# MGAL_10B081062 (Cytochrome c oxidase subunit 5b) in Mytilus galloprovincialis

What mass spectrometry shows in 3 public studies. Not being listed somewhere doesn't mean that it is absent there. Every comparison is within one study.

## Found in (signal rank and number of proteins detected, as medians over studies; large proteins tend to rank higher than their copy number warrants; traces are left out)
oocytes — no. 330 of 2700 (1 study)
hemocytes — no. 380 of 1100 (1 study)
gill — no. 1300 of 3600 (1 study)